## Chronic inactive multiple sclerosis white matter lesions compared with control white matter in post-mortem human brain

Chronic inactive lesions were laser-microdissected from fixed, paraffin-embedded autopsy brain sections of people with multiple sclerosis and compared with normal white matter from people without neurological disease. In these old plaques, myelin and most oligodendrocytes have been lost, and astrocytes have formed a glial scar. Inflammation in these plaques has largely subsided.

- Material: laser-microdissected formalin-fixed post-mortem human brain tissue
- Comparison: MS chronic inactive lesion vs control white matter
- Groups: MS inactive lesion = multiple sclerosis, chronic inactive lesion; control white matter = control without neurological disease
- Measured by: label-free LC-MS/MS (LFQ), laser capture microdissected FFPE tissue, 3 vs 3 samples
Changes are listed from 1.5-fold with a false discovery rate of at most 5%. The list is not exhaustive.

Of 2236 proteins tested, 109 were higher and 128 lower in “MS inactive lesion” than in “control white matter”.

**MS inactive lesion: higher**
symbol,protein,fold,q
SYNM,Synemin,130-fold,0.005
COL6A1,Collagen alpha-1(VI) chain,75-fold,0.002
CAPS,Calcyphosin,39-fold,0.03
COL6A3,Collagen alpha-3(VI) chain,37-fold,0.007
IGKV2-29/IGKV2D-26/IGKV2D-29,Immunoglobulin kappa variable 2-29,25-fold,0.005
DTNA/DTNB,Dystrobrevin alpha,22-fold,0.002
COL6A2,Collagen alpha-2(VI) chain,21-fold,0.002
FLNC,Filamin-C,20-fold,0.009
IGKC,Immunoglobulin kappa constant,18-fold,0.01
ANXA1,Annexin A1,17-fold,0.005
VIM,Vimentin,17-fold,0.004
JCHAIN,Immunoglobulin J chain,16-fold,0.005
GPT,Alanine aminotransferase 1,15-fold,0.02
IGHV3-7/IGHV3-21/IGHV3-48/…,Immunoglobulin heavy variable 3-7,13-fold,0.03
HSPB6,Heat shock protein beta-6,13-fold,0.003
NEBL,Nebulette,12-fold,0.01
CLIC1,Chloride intracellular channel protein 1,12-fold,0.004
FLNA,Filamin-A,12-fold,0.002
COL1A1,Collagen alpha-1(I) chain,11-fold,0.002
FGA,Fibrinogen alpha chain,11-fold,0.05
COL1A2,Collagen alpha-2(I) chain,11-fold,0.002
DES,Desmin,10-fold,0.005
ANXA2/ANXA2P2,Annexin A2,10-fold,0.007
IGHG1,Immunoglobulin heavy constant gamma 1,9.7-fold,0.004
GFAP,Glial fibrillary acidic protein,9.1-fold,0.02
TAGLN2,Transgelin-2,9.1-fold,0.005
S100A6,Protein S100-A6,9-fold,0.02
BGN,Biglycan,8.6-fold,0.02
UNC13D,Protein unc-13 homolog D,7.8-fold,0.006
RHOC,Rho-related GTP-binding protein RhoC,7.7-fold,0.05
GJA1,Gap junction alpha-1 protein,7.4-fold,0.01
GSTM1/GSTM4,Glutathione S-transferase Mu 1,7.2-fold,0.007
SORBS1,Sorbin and SH3 domain-containing protein 1,7.1-fold,0.02
IGHA1,Immunoglobulin heavy constant alpha 1,6.7-fold,0.02
LGALS3,Galectin-3,6.6-fold,0.007
AKR1C3,Aldo-keto reductase family 1 member C3,6.6-fold,0.02
PDE12,"2',5'-phosphodiesterase 12",6.3-fold,0.007
FABP7,"Fatty acid-binding protein, brain",6.1-fold,0.01
PGM2,Phosphopentomutase,5.9-fold,0.02
NCOR1,Nuclear receptor corepressor 1,5.9-fold,0.04
IGLC3/IGLC2/IGLC6/…,Immunoglobulin lambda constant 3,5.7-fold,0.003
PLCD1,"1-phosphatidylinositol 4,5-bisphosphate phosphodiesterase delta-1",5.7-fold,0.01
ITGA7,Integrin alpha-7,5.5-fold,0.02
BAG3,BAG family molecular chaperone regulator 3,5.4-fold,0.04
SLC14A1,Urea transporter 1,5.2-fold,0.04
SDSL,Serine dehydratase-like,5.2-fold,0.01
AMY1A/AMY1C/AMY1B/…,Alpha-amylase 1A,5.2-fold,0.04
SNTA1,Alpha-1-syntrophin,4.9-fold,0.01
HYCC2,Hyccin 2,4.9-fold,0.009
AKR1D1,Aldo-keto reductase family 1 member D1,4.9-fold,0.05
PTGR2,Prostaglandin reductase 2,4.7-fold,0.03
GSTM3,Glutathione S-transferase Mu 3,4.7-fold,0.02
SULT1A1/SULT1A2,Sulfotransferase 1A1,4.7-fold,0.04
SLC7A5,Large neutral amino acids transporter small subunit 1,4.6-fold,0.02
ANXA4,Annexin A4,4.6-fold,0.02
MLC1,Membrane protein MLC1,4.5-fold,0.02
IGHG3,Immunoglobulin heavy constant gamma 3,4.4-fold,0.04
PLEC,Plectin,4.4-fold,0.006
AK1,Adenylate kinase isoenzyme 1,4.3-fold,0.02
MAOB,Amine oxidase [flavin-containing] B,4.2-fold,0.02
ABLIM1,Actin-binding LIM protein 1,4.2-fold,0.03
CTNND2,Catenin delta-2,4.2-fold,0.02
ABHD14B,Putative protein-lysine deacylase ABHD14B,4.1-fold,0.01
PYGM,"Glycogen phosphorylase, muscle form",4-fold,0.02
DCLK2,Serine/threonine-protein kinase DCLK2,4-fold,0.03
STAT3,Signal transducer and activator of transcription 3,4-fold,0.04
ADH5,Alcohol dehydrogenase class-3,3.9-fold,0.009
EZR,Ezrin,3.8-fold,0.03
C4A,Complement C4-A,3.8-fold,0.04
SHMT1,"Serine hydroxymethyltransferase, cytosolic",3.8-fold,0.03
GYG1,Glycogenin-1,3.7-fold,0.01
SOD3,Extracellular superoxide dismutase [Cu-Zn],3.7-fold,0.04
ARHGEF6,Rho guanine nucleotide exchange factor 6,3.7-fold,0.04
VCL,Vinculin,3.7-fold,0.007
CAPG,Macrophage-capping protein,3.6-fold,0.03
PHYHD1,Phytanoyl-CoA dioxygenase domain-containing protein 1,3.6-fold,0.04
CMBL,Carboxymethylenebutenolidase homolog,3.6-fold,0.05
PTRHD1,Putative peptidyl-tRNA hydrolase PTRHD1,3.5-fold,0.05
MSN,Moesin,3.5-fold,0.02
GSTM2,Glutathione S-transferase Mu 2,3.4-fold,0.04
PAXX,Protein PAXX,3.3-fold,0.05
SELENBP1,Methanethiol oxidase,3.3-fold,0.02
ITGB4,Integrin beta-4,3.2-fold,0.02
CAPNS1,Calpain small subunit 1,3.2-fold,0.01
CTNNA2,Catenin alpha-2,3.1-fold,0.02
ABHD11,sn-1-specific diacylglycerol lipase ABHD11,3.1-fold,0.05
CAPN2,Calpain-2 catalytic subunit,3-fold,0.02
ACY1,Aminoacylase-1,3-fold,0.04
ACAP1,"Arf-GAP with coiled-coil, ANK repeat and PH domain-containing protein 1",2.9-fold,0.03
FHL1,Four and a half LIM domains protein 1,2.9-fold,0.03
SRI,Sorcin,2.9-fold,0.02
PSAT1,Phosphoserine aminotransferase,2.7-fold,0.05
LAMC1,Laminin subunit gamma-1,2.7-fold,0.03
NAMPT,Nicotinamide phosphoribosyltransferase,2.6-fold,0.03
DPYSL3,Dihydropyrimidinase-related protein 3,2.6-fold,0.02
PHYHIPL,Phytanoyl-CoA hydroxylase-interacting protein-like,2.5-fold,0.03
COTL1,Coactosin-like protein,2.4-fold,0.03
LAMB2,Laminin subunit beta-2,2.4-fold,0.05
ESD,S-formylglutathione hydrolase,2.4-fold,0.02
TPM3,Tropomyosin alpha-3 chain,2.3-fold,0.05
COL4A2,Collagen alpha-2(IV) chain,2.3-fold,0.04
FBXO2,F-box only protein 2,2.3-fold,0.05
GNAI3,Guanine nucleotide-binding protein G(i) subunit alpha-3,2.3-fold,0.03
CAPN1,Calpain-1 catalytic subunit,2.3-fold,0.04
TPM4,Tropomyosin alpha-4 chain,2.2-fold,0.03
SEPTIN11,Septin-11,2.1-fold,0.03
CTNNB1,Catenin beta-1,2.1-fold,0.05
TUBB2B,Tubulin beta-2B chain,2-fold,0.04
LGALS1,Galectin-1,1.9-fold,0.05

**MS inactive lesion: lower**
gene_name,protein,fold,q
OPALIN,Opalin,70-fold,0.0005
CLDN11,Claudin-11,63-fold,0.002
CARNS1,Carnosine synthase 1,51-fold,0.002
OMG,Oligodendrocyte-myelin glycoprotein,40-fold,0.004
ERMN,Ermin,37-fold,0.002
LGI3,Leucine-rich repeat LGI family member 3,32-fold,0.002
PLLP,Plasmolipin,31-fold,0.002
ENPP6,Glycerophosphocholine cholinephosphodiesterase ENPP6,31-fold,0.005
HAPLN2,Hyaluronan and proteoglycan link protein 2,27-fold,0.009
MOBP,Myelin-associated oligodendrocyte basic protein,27-fold,0.004
CNP,"2',3'-cyclic-nucleotide 3'-phosphodiesterase",23-fold,0.005
CYB5R2,NADH-cytochrome b5 reductase 2,23-fold,0.006
HDAC11,Histone deacetylase 11,20-fold,0.003
SIRT2,NAD-dependent protein deacetylase sirtuin-2,20-fold,0.001
SLC44A1,Choline transporter-like protein 1,18-fold,0.008
MAG,Myelin-associated glycoprotein,18-fold,0.02
MOG,Myelin-oligodendrocyte glycoprotein,17-fold,0.005
BIN1,Myc box-dependent-interacting protein 1,16-fold,0.005
SRCIN1,SRC kinase signaling inhibitor 1,16-fold,0.007
CDC42EP1,Cdc42 effector protein 1,15-fold,0.03
MBLAC2,Acyl-coenzyme A thioesterase MBLAC2,13-fold,0.002
GNG2,Guanine nucleotide-binding protein G(I)/G(S)/G(O) subunit gamma-2,12-fold,0.01
RHOB,Rho-related GTP-binding protein RhoB,12-fold,0.005
PIP4K2A,Phosphatidylinositol 5-phosphate 4-kinase type-2 alpha,11-fold,0.007
SEPTIN4,Septin-4,11-fold,0.006
SBF1,Myotubularin-related protein 5,10-fold,0.03
INF2,Inverted formin-2,10-fold,0.007
SYT1,Synaptotagmin-1,10-fold,0.009
GAP43,Neuromodulin,9-fold,0.02
PLP1,Myelin proteolipid protein,9-fold,0.007
IGSF8,Immunoglobulin superfamily member 8,9-fold,0.002
PLEKHB1,Pleckstrin homology domain-containing family B member 1,8.8-fold,0.007
PRKCG,Protein kinase C gamma type,8.6-fold,0.03
PLCL1,Inactive phospholipase C-like protein 1,8.5-fold,0.007
BAIAP2,BAR/IMD domain-containing adapter protein 2,8.4-fold,0.02
SLC8A2,Sodium/calcium exchanger 2,8.3-fold,0.02
CPM,Carboxypeptidase M,7.9-fold,0.02
CD9,CD9 antigen,7.7-fold,0.007
ASPA,Aspartoacylase,7.6-fold,0.02
ATP6V0A1,V-type proton ATPase 116 kDa subunit a 1,7.4-fold,0.02
GNAI1,Guanine nucleotide-binding protein G(i) subunit alpha-1,7.4-fold,0.005
PTPRS,Receptor-type tyrosine-protein phosphatase S,7.3-fold,0.02
TUBB8/TUBB8B,Tubulin beta-8 chain,7.2-fold,0.007
CACNA2D1,Voltage-dependent calcium channel subunit alpha-2/delta-1,6.2-fold,0.01
SHTN1,Shootin-1,5.8-fold,0.02
RHOG,Rho-related GTP-binding protein RhoG,5.7-fold,0.005
GNG7,Guanine nucleotide-binding protein G(I)/G(S)/G(O) subunit gamma-7,5.5-fold,0.005
SLC12A2,Solute carrier family 12 member 2,5.4-fold,0.01
TUBA1B,Tubulin alpha-1B chain,5.4-fold,0.02
CLASP2,CLIP-associating protein 2,5.3-fold,0.03
HPCA,Neuron-specific calcium-binding protein hippocalcin,5.2-fold,0.009
RTN4,Reticulon-4,5.2-fold,0.005
SYNGR3,Synaptogyrin-3,5.2-fold,0.05
NCAN,Neurocan core protein,5.1-fold,0.007
STXBP6,Syntaxin-binding protein 6,5-fold,0.008
TPPP,Tubulin polymerization-promoting protein,4.7-fold,0.003
SYN2,Synapsin-2,4.6-fold,0.007
FMNL2,Formin-like protein 2,4.6-fold,0.005
GAS7,Growth arrest-specific protein 7,4.4-fold,0.03
ADAM10,Disintegrin and metalloproteinase domain-containing protein 10,4.2-fold,0.02
APP,Amyloid-beta precursor protein,4.1-fold,0.02
QDPR,Dihydropteridine reductase,4.1-fold,0.005
BASP1,Brain acid soluble protein 1,4.1-fold,0.02
CAMK2A,Calcium/calmodulin-dependent protein kinase type II subunit alpha,3.9-fold,0.02
VPS51,Vacuolar protein sorting-associated protein 51 homolog,3.9-fold,0.05
SVIP,Small VCP/p97-interacting protein,3.7-fold,0.01
OGT,UDP-N-acetylglucosamine--peptide N-acetylglucosaminyltransferase 110 kDa subunit,3.4-fold,0.04
GLIPR2,Golgi-associated plant pathogenesis-related protein 1,3.4-fold,0.01
PRNP,Major prion protein,3.3-fold,0.007
RTN1,Reticulon-1,3.3-fold,0.04
STMN1,Stathmin,3.3-fold,0.01
JAM3,Junctional adhesion molecule C,3.1-fold,0.05
VCAN,Versican core protein,3.1-fold,0.01
LGALS3BP,Galectin-3-binding protein,3.1-fold,0.02
VAMP2,Vesicle-associated membrane protein 2,3.1-fold,0.03
NFASC,Neurofascin,3-fold,0.01
MPP2,MAGUK p55 subfamily member 2,3-fold,0.04
NDRG1,Protein NDRG1,3-fold,0.05
FSCN1,Fascin,3-fold,0.007
HEBP1,Heme-binding protein 1,2.9-fold,0.02
DLG1,Disks large homolog 1,2.9-fold,0.03
NCALD,Neurocalcin-delta,2.8-fold,0.05
SEPTIN5,Septin-5,2.8-fold,0.03
RALA,Ras-related protein Ral-A,2.8-fold,0.05
PMP2,Myelin P2 protein,2.8-fold,0.05
MAP2,Microtubule-associated protein 2,2.8-fold,0.05
MARCKSL1,MARCKS-related protein,2.7-fold,0.05
DPYSL5,Dihydropyrimidinase-related protein 5,2.7-fold,0.02
ENDOD1,Endonuclease domain-containing 1 protein,2.4-fold,0.02
GLUL,Glutamine synthetase,2.3-fold,0.05
GOT1,"Aspartate aminotransferase, cytoplasmic",2.3-fold,0.05
SEPTIN8,Septin-8,2.3-fold,0.03
DNAJB2,DnaJ homolog subfamily B member 2,2.2-fold,0.05

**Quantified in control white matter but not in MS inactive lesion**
symbol,protein_name,replicates_detected
LIPE,Hormone-sensitive lipase,3/3
MAP6D1,MAP6 domain-containing protein 1,3/3
CA14,Carbonic anhydrase 14,3/3
MINDY1,Ubiquitin carboxyl-terminal hydrolase MINDY-1,3/3
TMEM163,Transmembrane protein 163,3/3
STUM,Protein stum homolog,3/3
GOLGA7,Golgin subfamily A member 7,3/3
TPD52,Tumor protein D52,3/3
CC2D1B,Coiled-coil and C2 domain-containing protein 1B,3/3
SYNGR2,Synaptogyrin-2,3/3
FUBP3,Far upstream element-binding protein 3,3/3
ABCB8,Mitochondrial potassium channel ATP-binding subunit,3/3
FAM107B,Protein FAM107B,3/3
PHLDA3,Pleckstrin homology-like domain family A member 3,3/3
FAM177A1,Protein FAM177A1,3/3
RTKN,Rhotekin,3/3
CMTM5,CKLF-like MARVEL transmembrane domain-containing protein 5,3/3
PALM2AKAP2,PALM2-AKAP2 fusion protein,3/3
PDE1C,"Dual specificity calcium/calmodulin-dependent 3',5'-cyclic nucleotide phosphodiesterase 1C",3/3
EDIL3,EGF-like repeat and discoidin I-like domain-containing protein 3,3/3
ASPSCR1,Tether containing UBX domain for GLUT4,3/3
HTATIP2,Protein HTATIP2,3/3
NAPEPLD,N-acyl-phosphatidylethanolamine-hydrolyzing phospholipase D,3/3
SCLY,Selenocysteine lyase,3/3
AGPAT4,1-acyl-sn-glycerol-3-phosphate acyltransferase delta,3/3
LYNX1,Ly-6/neurotoxin-like protein 1,3/3
SNX30,Sorting nexin-30,3/3
CDK18,Cyclin-dependent kinase 18,3/3
LSS,Lanosterol synthase,3/3
ABHD17B,Alpha/beta hydrolase domain-containing protein 17B,3/3
SYNGR1,Synaptogyrin-1,3/3
KAZN,Kazrin,3/3
PKP4,Plakophilin-4,3/3
TOMM20,Mitochondrial import receptor subunit TOM20 homolog,3/3
SH3KBP1,SH3 domain-containing kinase-binding protein 1,3/3

Myelin and oligodendrocyte proteins, including opalin, claudin-11, MOBP, MAG, MOG and CNP, are strongly lower in lesions, consistent with demyelination and oligodendrocyte loss. Higher levels of GFAP, vimentin and synemin point to astroglial scarring, while collagens I and VI, desmin and filamin-C likely reflect thickened, fibrotic vessel walls, and immunoglobulin chains reflect antibody deposition or plasma cells. The MS and control brains come from different people.